## Felis catus PMPCA, Alpha-MPP

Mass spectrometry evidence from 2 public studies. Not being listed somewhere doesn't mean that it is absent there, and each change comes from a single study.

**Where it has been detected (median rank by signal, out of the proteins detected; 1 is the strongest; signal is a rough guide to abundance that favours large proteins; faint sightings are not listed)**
renal cortex	no. 820 of 2600 (1 study)
renal medulla	no. 990 of 2400 (1 study)
oocytes	no. 1200 of 3200 (1 study)